== Rattus norvegicus Hnrnpa0, Heterogeneous nuclear ribonucleoprotein A0 ==

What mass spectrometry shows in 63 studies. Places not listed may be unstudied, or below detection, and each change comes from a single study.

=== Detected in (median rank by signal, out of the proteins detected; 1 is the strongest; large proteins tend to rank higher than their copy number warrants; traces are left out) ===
- INS-1 cells: no. 140 of 5000 (1 study)
- RCS cells: no. 200 of 3400 (1 study)
- oligodendrocyte precursor cells: no. 250 of 3400 (1 study)
- ovary: no. 230 of 2400 (1 study)
- R28 cells: no. 340 of 4200 (1 study)
- astrocytes: no. 350 of 3700 (1 study)
- testis: no. 400 of 4400 (2 studies, 300 to 490)
- ependymal cells: no. 200 of 1100 (1 study)
- lung: no. 670 of 7600 (2 studies, 660 to 690)
- atrial cardiomyocytes: no. 580 of 4400 (1 study)
- cultured neuronal cells: no. 710 of 6300 (1 study)
- INS-1E cells: no. 880 of 6300 (2 studies, 78 to 1700)
- right atrium: no. 870 of 5700 (1 study)
- cortical neurons: no. 680 of 3300 (2 studies, 620 to 730)
- left ventricle: no. 870 of 5400 (1 study)
- left atrium: no. 900 of 5600 (1 study)
- cerebellum molecular layer: no. 880 of 5100 (1 study)
- bone marrow mesenchymal stromal cells: no. 1100 of 7300 (1 study)
- right ventricle: no. 920 of 5300 (1 study)
- NR8383 cells: no. 1000 of 6000 (1 study)
- neocortex: no. 780 of 3300 (1 study)
- medial amygdala: no. 980 of 4500 (1 study)
- brain: no. 910 of 3900 (3 studies, 420 to 980)
- cerebral cortex: no. 930 of 3900 (1 study)
- frontal cortex: no. 1200 of 5800 (2 studies, 570 to 1800)
- medial prefrontal cortex: no. 1100 of 4500 (1 study)
- hippocampus: no. 1100 of 4600 (8 studies, middle half 900 to 1400)
- cardiomyocytes: no. 1200 of 5500 (1 study)
- kidney: no. 1300 of 6200 (4 studies, 360 to 3300)
- skeletal muscle: no. 1000 of 3400 (1 study)
- nucleus accumbens: no. 1400 of 5900 (2 studies, 500 to 2200)
- PC12 cells: no. 1100 of 3900 (1 study)
- cerebellar white matter: no. 1300 of 4900 (1 study)
- heart: no. 1300 of 4400 (5 studies, 600 to 3100)
- cardiomyocyte-neuron co-culture: no. 960 of 2500 (1 study)
- submandibular gland: no. 1300 of 4700 (1 study)
- prostate: no. 1300 of 3900 (1 study)
- cochlea: no. 960 of 2000 (1 study)
- spermatids: no. 1400 of 4200 (1 study)
- liver: no. 1400 of 3700 (5 studies, 840 to 3000)
- spermatocytes: no. 1500 of 4300 (1 study)
- trigeminal ganglion: no. 1600 of 4800 (1 study)
- visual cortex: no. 1000 of 1900 (1 study)
- spinal dorsal horn: no. 1000 of 1700 (1 study)
- Sertoli cells: no. 1700 of 4400 (1 study)
- biotube graft: no. 1100 of 1600 (1 study)
- heart left ventricle: no. 2000 of 3300 (2 studies, 1600 to 2400)
- cardiac fibroblasts: no. 1800 of 2800 (1 study)
- kidney tubules: no. 3100 of 5900 (1 study)
- glomerulus: no. 3300 of 6200 (1 study)

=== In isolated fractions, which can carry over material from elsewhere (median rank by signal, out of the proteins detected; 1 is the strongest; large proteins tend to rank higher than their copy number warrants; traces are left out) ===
- INS-1E cells, nucleus: no. 24 of 9300 (1 study)
- INS-1E cells, membranes: no. 33 of 9300 (1 study)
- forebrain, nucleus: no. 42 of 850 (1 study)
- liver, microsomes: no. 810 of 5400 (1 study)
- frontal cortex, synaptosomes: no. 1900 of 6700 (1 study)

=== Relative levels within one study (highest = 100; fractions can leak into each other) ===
- testis 100, lung 43, skeletal muscle 26, kidney 24
- testis 100, brain 43, kidney 29, liver 29
- fractions of INS-1E cells: nucleus 100, membranes 29, whole 17, cytoplasm 2

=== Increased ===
- 7-day myotubes vs undifferentiated myoblasts, in membrane-enriched fraction of rat L6 myoblast cell line differentiated into myotubes: 1.4× (n=3)

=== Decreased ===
- angiotumoroid (tumor cells plus microvascular fragments) vs microvascular fragment spheroid, in angiotumoroids of primary rat breast tumor cells co-cultured with adipose-derived microvascular fragments in low-attachment culture vs spheroids of rat adipose-derived microvascular fragments grown in low-attachment culture: 1.8× (n=4)
- 6 days of differentiation vs undifferentiated, in primary oligodendrocyte precursor cells from neonatal rat cortex, differentiated in culture: 1.9× (n=2)

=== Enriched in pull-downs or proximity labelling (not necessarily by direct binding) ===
- UV crosslinked vs non-crosslinked, phenylephrine-treated cells, in RNA-interactome-capture pull-downs from cultured neonatal rat cardiomyocytes: 12× (n=2)

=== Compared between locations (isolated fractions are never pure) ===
- cytoplasm vs total lysate, in Rattus norvegicus INS-1E cells: 13× lower (n=3)
- nucleus vs total lysate, in Rattus norvegicus INS-1E cells: 5.4× higher (n=3)
- lung vs kidney, in Rattus norvegicus: 1.7× higher (n=4)
- testis vs kidney, in Rattus norvegicus: 4.2× higher (n=4)
- testis vs liver, in Rattus norvegicus: 3.5× higher (n=3)